Chlamydomonas reinhardtii CHLRE_03g155300v5 Pherophorin domain-containing protein

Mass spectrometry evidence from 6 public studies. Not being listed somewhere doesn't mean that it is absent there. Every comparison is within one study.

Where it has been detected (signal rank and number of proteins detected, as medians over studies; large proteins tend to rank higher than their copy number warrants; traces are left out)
cultured cells; no. 2000 of 5300 (5 studies, 1500 to 4000)

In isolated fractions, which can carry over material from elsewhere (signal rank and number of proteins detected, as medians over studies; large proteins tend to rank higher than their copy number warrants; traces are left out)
cultured cells, extracellular vesicles; no. 110 of 1400 (1 study)

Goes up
very low CO2 (24 h) vs high CO2, in wild type — Chlamydomonas reinhardtii CC-4349 cells grown photoautotrophically — 1.6-fold (n=6)